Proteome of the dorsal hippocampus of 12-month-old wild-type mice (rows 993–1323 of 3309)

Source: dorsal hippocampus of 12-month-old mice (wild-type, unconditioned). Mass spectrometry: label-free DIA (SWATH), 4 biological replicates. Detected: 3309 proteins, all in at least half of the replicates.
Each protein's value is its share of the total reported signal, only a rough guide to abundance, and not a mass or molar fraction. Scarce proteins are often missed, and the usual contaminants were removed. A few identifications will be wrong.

Anp32e [P97822]: 0.014%; Hcn2 [O88703]: 0.014%; Wdr7 [Q920I9]: 0.014%; Ube2d1 [P61080]: 0.014%; Ngef [Q8CHT1]: 0.014%; Scarb2 [O35114]: 0.014%; Ecsit [Q9QZH6]: 0.014%; Ncam1 [E9QB01]: 0.014%; Cstf2 [Q8BIQ5]: 0.014%; Bud31 [Q6PGH1]: 0.014%; Dtd2 [Q8BHA3]: 0.014%; Slc27a4 [Q91VE0]: 0.014%, seen in 3 of 4; Aspa [Q8R3P0]: 0.014%; Mtch1 [Q791T5]: 0.014%; Copg2/Copg1 [Q9QXK3]: 0.014%; Ufc1 [Q9CR09]: 0.014%; C1qa [P98086]: 0.014%; Rasal1 [Q9Z268]: 0.014%; Arpc5 [Q9CPW4]: 0.014%; Tigar [Q8BZA9]: 0.014%; Lcmt1 [A0A0U1RNF2]: 0.014%; Hsd11b1 [P50172]: 0.014%.
Prkar1a [Q9DBC7]: 0.014%; Inf2 [Q0GNC1]: 0.014%; Hsd17b12 [O70503]: 0.014%; Ykt6 [Q9CQW1]: 0.014%; Dpysl4 [O35098]: 0.014%; Lcp1 [Q61233]: 0.014%; Plec [Q9QXS1]: 0.014%; Gps1 [Q99LD4]: 0.014%; Eif3f [Q9DCH4]: 0.014%; Pithd1 [Q8BWR2]: 0.014%; Sh3gl1 [Q62419]: 0.014%; Dctn3 [Q9Z0Y1]: 0.014%; Ccdc47 [Q9D024]: 0.014%; Psmb3 [Q9R1P1]: 0.014%; Syngr3 [Q8R191]: 0.014%; H1-4 [P43274]: 0.014%; Jup [Q02257]: 0.014%; Tbc1d10b [Q8BHL3]: 0.014%; Scn1a [A2APX8]: 0.014%; Cops5 [O35864]: 0.014%; Nif3l1 [Q9EQ80]: 0.014%; Vps35l [Q8BWQ6]: 0.014%.
Actr3b [Q641P0]: 0.014%; Dbnl [Q62418]: 0.013%; Gng2 [P63213]: 0.013%; Asap1 [Q9QWY8]: 0.013%; Ndufb4 [Q9CQC7]: 0.013%; Clic6 [Q8BHB9]: 0.013%, seen in 3 of 4; Psd3 [Q2PFD7]: 0.013%; Pld3 [O35405]: 0.013%, seen in 3 of 4; Arl6ip5 [Q8R5J9]: 0.013%; Uap1l1 [Q3TW96]: 0.013%; Kcna4 [Q61423]: 0.013%; Pals2 [Q9JLB0]: 0.013%; Abracl [Q4KML4]: 0.013%, seen in 3 of 4; Ccdc22 [Q9JIG7]: 0.013%; G3bp1 [P97855]: 0.013%; Atp2a2 [O55143]: 0.013%; Armcx3 [Q8BHS6]: 0.013%; Mtcl3 [Q6NZL0]: 0.013%; Akr1e2 [Q9DCT1]: 0.013%; Dusp15 [Q8R4V2]: 0.013%; Get3 [O54984]: 0.013%; Rps15 [P62843]: 0.013%.
Psme1 [P97371]: 0.013%; Ttyh2 [Q3TH73]: 0.013%; Grin1 [P35438]: 0.013%; Rps5 [P97461]: 0.013%; Cyp46a1 [Q9WVK8]: 0.013%; Stx7 [O70439]: 0.013%; Nova1 [Q9JKN6]: 0.013%; Abi1 [Q8CBW3]: 0.013%; Abr [Q5SSL4]: 0.013%; Rap2c [Q8BU31]: 0.013%; Exoc7 [O35250]: 0.013%; Bax [Q07813]: 0.013%; Rap2b [P61226]: 0.013%; Nefh [P19246]: 0.013%; Srgap3 [Q812A2]: 0.013%; Dpp10 [Q6NXK7]: 0.013%; Gria3 [Q9Z2W9]: 0.013%; Tmem35a [Q9D328]: 0.013%; Dynll2 [Q9D0M5]: 0.013%; Pde1a [Q61481]: 0.013%; Gclc [P97494]: 0.013%; Zc2hc1a [Q8BJH1]: 0.013%.
Oga [Q9EQQ9]: 0.013%; Mink1 [Q9JM52]: 0.013%; Tnpo1 [Q8BFY9]: 0.013%; Acadsb [Q9DBL1]: 0.013%; Ttn [A2ASS6]: 0.013%; Gnaz [O70443]: 0.013%; Akap12 [Q9WTQ5]: 0.013%; Rrm2b [Q6PEE3]: 0.013%; Thop1 [Q8C1A5]: 0.013%; Cyb5r1 [Q9DB73]: 0.013%; Apmap [Q9D7N9]: 0.013%; Slc38a3 [Q9DCP2]: 0.013%; Pck2 [Q8BH04]: 0.013%; Myh10 [Q61879]: 0.013%; Ttyh1 [Q9D3A9]: 0.013%; Slc1a4 [O35874]: 0.013%; Ppp5c [Q60676]: 0.013%; Pcdh9 [A0A0A6YWY8]: 0.013%; Vamp2 [P63044]: 0.013%; Cndp2 [Q9D1A2]: 0.013%; Usp7 [Q6A4J8]: 0.012%; Lta4h [P24527]: 0.012%.
Cul2 [Q9D4H8]: 0.012%; Ap3b2 [Q9JME5]: 0.012%; Camk1 [Q91YS8]: 0.012%; Rpl7a [P12970]: 0.012%; Ipo4 [Q8VI75]: 0.012%; Prdx1 [P35700]: 0.012%; Psmc1 [P62192]: 0.012%; Scp2 [P32020]: 0.012%; Gstt3 [Q99L20]: 0.012%; Hspa1a [Q61696]: 0.012%; Ube2m [P61082]: 0.012%, seen in 3 of 4; Vps4b/Vps4a [P46467]: 0.012%; Mief1 [Q8BGV8]: 0.012%; Cops2 [P61202]: 0.012%; Pdxp [P60487]: 0.012%; Arhgap23 [Q69ZH9]: 0.012%; Rab11fip5 [Q8R361]: 0.012%; Pak1 [G5E884]: 0.012%; Sf3b1 [Q99NB9]: 0.012%; Ahcyl1 [Q80SW1]: 0.012%; Psmc2 [P46471]: 0.012%; Lrp1 [Q91ZX7]: 0.012%.
Pcdha4/Pcdha9/Pcdha7/… [O88689]: 0.012%; Kcna2 [P63141]: 0.012%; Fkrp [Q8CG64]: 0.012%, seen in 3 of 4; Cacybp [Q9CXW3]: 0.012%; Washc5 [Q8C2E7]: 0.012%; Tpp2 [Q64514]: 0.012%; Hspa4l [P48722]: 0.012%; Ddrgk1 [Q80WW9]: 0.012%; Prune2 [Q52KR3]: 0.012%; Clic4 [Q9QYB1]: 0.012%; Vmn1r199 [A0A2I3BQB1]: 0.012%; Hdgf [P51859]: 0.012%; Washc1 [Q8VDD8]: 0.012%; Brox [Q8K2Q7]: 0.012%; Anapc2 [Q8BZQ7]: 0.012%, seen in 3 of 4; Plxna1 [P70206]: 0.012%; Nit1 [Q8VDK1]: 0.012%; Gstm2/Gstm7/Gstm4 [P15626]: 0.012%; Ssr1 [A0A286YCT4]: 0.012%; Abcd3 [P55096]: 0.012%; Phactr4 [Q501J7]: 0.012%; Ide [F6RPJ9]: 0.012%.
Pex5l [Q8C437]: 0.012%; Naa15 [Q80UM3]: 0.012%; Ak4 [Q9WUR9]: 0.012%; Slc6a11 [P31650]: 0.012%; Lgi1 [Q9JIA1]: 0.012%; Scn2a [B1AWN6]: 0.012%; Ermn [Q5EBJ4]: 0.012%; Tbcc [Q8VCN9]: 0.012%; Hmox2 [O70252]: 0.012%; Hsdl2 [Q2TPA8]: 0.012%; Atg3 [Q9CPX6]: 0.012%; F8a1 [Q00558]: 0.012%; Lactb [Q9EP89]: 0.012%; Scoc [Q78YZ6]: 0.012%; Vps53 [Q8CCB4]: 0.012%; Aak1 [Q3UHJ0]: 0.012%; Trappc6b [Q9D289]: 0.012%; Ciapin1 [Q8WTY4]: 0.012%; Rps2 [P25444]: 0.012%; Plpp3 [Q99JY8]: 0.012%; Apool [Q78IK4]: 0.012%; Aplp1 [Q03157]: 0.012%.
Nars1 [Q8BP47]: 0.012%; Hgs [Q99LI8]: 0.012%; Tpm4 [Q6IRU2]: 0.012%; Cct7 [P80313]: 0.012%; Gria2 [P23819]: 0.012%; Rps4x [P62702]: 0.012%; Cetn2 [Q9R1K9]: 0.012%; Apoe [P08226]: 0.012%; Mtco1 [P00397]: 0.012%; Ccdc51 [Q3URS9]: 0.012%; Clta [O08585]: 0.012%; Ufd1 [P70362]: 0.011%; Ppp2r5b [Q6PD28]: 0.011%; Rpl10a [P53026]: 0.011%; Eif4e [P63073]: 0.011%; Lgi3 [Q8K406]: 0.011%; Nutf2 [P61971]: 0.011%; Eef1e1 [Q9D1M4]: 0.011%; Dhodh [O35435]: 0.011%; Pycard [Q9EPB4]: 0.011%, seen in 3 of 4; Prpsap2 [Q8R574]: 0.011%; Ergic1 [Q9DC16]: 0.011%.
Psmc6 [P62334]: 0.011%; Bcat1 [P24288]: 0.011%; Pik3c3 [Q6PF93]: 0.011%; Naxd [Q9CZ42]: 0.011%; Q9CPS8 (Small membrane A-kinase anchor protein): 0.011%; Cnot1 [Q6ZQ08]: 0.011%; Fam120c [Q8C3F2]: 0.011%; Agfg2 [Q80WC7]: 0.011%; Itgav [P43406]: 0.011%; Pfkl [P12382]: 0.011%; Ass1 [P16460]: 0.011%; Oxsr1 [Q6P9R2]: 0.011%; S100a6 [P14069]: 0.011%; Slc12a2 [P55012]: 0.011%; Plin3 [Q9DBG5]: 0.011%; Rps19 [Q9CZX8]: 0.011%; Ndufs6 [P52503]: 0.011%; Mtfp1 [Q9CRB8]: 0.011%; Me2 [Q99KE1]: 0.011%; Tbc1d24 [Q3UUG6]: 0.011%; Dpysl3 [Q62188]: 0.011%; St13 [Q99L47]: 0.011%.
Atp6ap1 [Q9R1Q9]: 0.011%; Lrpprc [Q6PB66]: 0.011%; Hnrnpm [Q9D0E1]: 0.011%; Mtatp8 [P03930]: 0.011%; Pls1 [Q3V0K9]: 0.011%; Rab3gap1 [Q80UJ7]: 0.011%; Hsph1 [Q61699]: 0.011%; Slc30a3 [P97441]: 0.011%; Akr1b10 [G5E895]: 0.011%; Kcnip4 [Q6PHZ8]: 0.011%; Kif5c [P28738]: 0.011%; Fahd2a [Q3TC72]: 0.011%; Astn1 [Q61137]: 0.011%; Nisch [Q80TM9]: 0.011%; Api5 [O35841]: 0.011%; Usp9x [P70398]: 0.011%; Psmc3 [O88685]: 0.011%; Cpm [Q80V42]: 0.011%; Pnn [O35691]: 0.011%, seen in 3 of 4; Cul1 [Q9WTX6]: 0.011%; Csde1 [Q91W50]: 0.011%; Mtnd1 [P03888]: 0.011%.
Ube4a [E9Q735]: 0.011%; Cops7a [Q9CZ04]: 0.011%; Tln1 [P26039]: 0.011%; Coq9 [Q8K1Z0]: 0.011%; Nmt2 [O70311]: 0.011%; Enpp7/Enpp4 [Q3TIW9]: 0.011%; Serpine2 [Q07235]: 0.011%; Lman2 [Q9DBH5]: 0.011%; Commd7 [Q8BG94]: 0.011%; Dars1 [Q922B2]: 0.011%; Eif2s3x/Eif2s3y [Q9Z0N1]: 0.011%; Exoc6b [A6H5Z3]: 0.011%; Irgq [Q8VIM9]: 0.011%; Prkca [Q4VA93]: 0.011%; Arhgap22 [Q8BL80]: 0.011%; Psmd3 [P14685]: 0.011%; Rpn1 [Q91YQ5]: 0.011%; Cpne1 [Q8C166]: 0.011%; Gcn1 [E9PVA8]: 0.011%; Psma4 [Q9R1P0]: 0.011%; Plcxd3 [Q8BLJ3]: 0.011%; Myo5a [Q99104]: 0.011%.
Madd [Q80U28]: 0.011%; Dlg4 [Q62108]: 0.011%; Pi4ka [E9Q3L2]: 0.011%; Nlgn2 [Q69ZK9]: 0.011%; Pex14 [Q9R0A0]: 0.011%; Tmx2 [Q9D710]: 0.011%; Trim28 [Q62318]: 0.011%; Rps6 [P62754]: 0.011%; Tars1 [Q9D0R2]: 0.011%; 2410002F23Rik [Q3TE80]: 0.011%; Fis1 [Q9CQ92]: 0.011%; Atp2b3 [A2ALL9]: 0.011%; Ctnnbl1 [Q9CWL8]: 0.011%; Hapln2 [Q9ESM3]: 0.011%; Gfus [P23591]: 0.011%; Mras [O08989]: 0.011%; Kpna3 [O35344]: 0.011%; Ube2j1 [Q9JJZ4]: 0.011%; Aifm3 [Q3TY86]: 0.011%; Cbr3 [Q8K354]: 0.011%; Sgta [Q8BJU0]: 0.011%; Aldh1l1 [Q8R0Y6]: 0.011%.
Srsf10 [Q9R0U0]: 0.011%; Gpc1 [Q9QZF2]: 0.011%; Eif3m [Q99JX4]: 0.011%; Xpnpep1 [Q6P1B1]: 0.011%; Nudt2 [P56380]: 0.01%; Stk39 [Q9Z1W9]: 0.01%; Mrps34 [Q9JIK9]: 0.01%; Lrrc8a [Q80WG5]: 0.01%; Cpe [Q00493]: 0.01%; Vwa5a [Q99KC8]: 0.01%; Gnai2 [P08752]: 0.01%; Rab11b [P46638]: 0.01%; Rnf214 [Q8BFU3]: 0.01%; Nit2 [Q9JHW2]: 0.01%; Mtdh [Q80WJ7]: 0.01%; Atp8a1 [P70704]: 0.01%; Pak3 [Q61036]: 0.01%; Cct3 [P80318]: 0.01%; Creg1 [O88668]: 0.01%; Wdr1 [O88342]: 0.01%; Lrrc47 [Q505F5]: 0.01%, seen in 3 of 4; Cd82 [P40237]: 0.01%.
Pigs [Q6PD26]: 0.01%; Clybl [Q8R4N0]: 0.01%; Mapk3 [Q63844]: 0.01%; Rpl38 [Q9JJI8]: 0.01%; Uggt1 [Q6P5E4]: 0.01%; Pgm2l1 [Q8CAA7]: 0.01%; Rogdi [Q3TDK6]: 0.01%; Acp2 [P24638]: 0.01%; Myo1d [Q5SYD0]: 0.01%; Ubqln4 [Q99NB8]: 0.01%; Tmem65 [Q4VAE3]: 0.01%; Tpm3 [P21107]: 0.01%; Pten [O08586]: 0.01%; Synj1 [Q8CHC4]: 0.01%; Rnf141 [Q99MB7]: 0.01%; Ptms [Q9D0J8]: 0.01%; Dap3 [Q9ER88]: 0.01%; Rdh5 [O55240]: 0.01%; Hmgb1 [P63158]: 0.01%; Rph3a [P47708]: 0.01%; Eif4a2 [P10630]: 0.01%; Snx4 [Q91YJ2]: 0.01%.
Txnrd1 [Q9JMH6]: 0.01%.